IST1 (Vacuolar protein sorting-associated protein IST1) in Saccharomyces cerevisiae [P53843]

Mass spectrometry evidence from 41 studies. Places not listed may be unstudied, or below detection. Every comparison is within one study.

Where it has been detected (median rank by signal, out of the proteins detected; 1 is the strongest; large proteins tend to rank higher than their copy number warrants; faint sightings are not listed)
* meiotic cells | no. 1600 of 2600 (1 study)
* cultured cells | no. 2000 of 3800 (33 studies, middle half 1800 to 2400)

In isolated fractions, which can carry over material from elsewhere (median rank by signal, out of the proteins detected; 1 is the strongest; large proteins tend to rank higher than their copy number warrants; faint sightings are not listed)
* cultured cells, chromatin | no. 1100 of 4300 (2 studies, 1000 to 1200)

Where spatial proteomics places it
* endosome | yeast cells

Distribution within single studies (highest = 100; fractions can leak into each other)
* fractions of cultured cells: 100 kDa filter retentate 100, 50 kDa filter retentate 79, 30 kDa filter retentate 36

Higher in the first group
* nitrogen limitation (C/N 30) vs carbon limitation — Saccharomyces cerevisiae chemostat cultures at dilution rate 0.2 per hour — 1.9× (n=2)
* nitrogen limitation (C/N 50) vs carbon limitation — Saccharomyces cerevisiae chemostat cultures at dilution rate 0.2 per hour — 2.6× (n=2)
* ethanol vs glucose as carbon source, wild type — Saccharomyces cerevisiae cells — 1.6× (n=4)

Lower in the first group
* Zeocin vs untreated, in wild-type cells — chromatin fraction of alpha-factor G1-arrested Saccharomyces cerevisiae cells — 2.1× (n=3)

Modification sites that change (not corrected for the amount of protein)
* S244 phosphorylation (P53843): rapamycin for 1 h vs untreated, in npr1 deletion cells — Saccharomyces cerevisiae cells grown in synthetic dextrose complete medium — 9.4× lower (n=3)
* S244 phosphorylation (P53843): PKA inhibitor vs untreated, in exponential growth — Saccharomyces cerevisiae cells grown in SD medium — 8.2× lower (n=3)
* S244 phosphorylation (P53843): 8 days of starvation vs exponential growth, both untreated — Saccharomyces cerevisiae cells grown in SD medium — 8.4× lower (n=3)
* S244 phosphorylation (P53843): heat shock vs exponential growth, both untreated — Saccharomyces cerevisiae cells grown in SD medium — 5.1× lower (n=3)
* S244 phosphorylation (P53843): nitrogen starvation vs exponential growth, wild type — Saccharomyces cerevisiae wild-type cells grown in synthetic dextrose complete medium — 5.8× lower (n=6)
* S244 phosphorylation (P53843): starvation vs exponential growth — Saccharomyces cerevisiae BY4741 cells — 1.6× lower (n=2)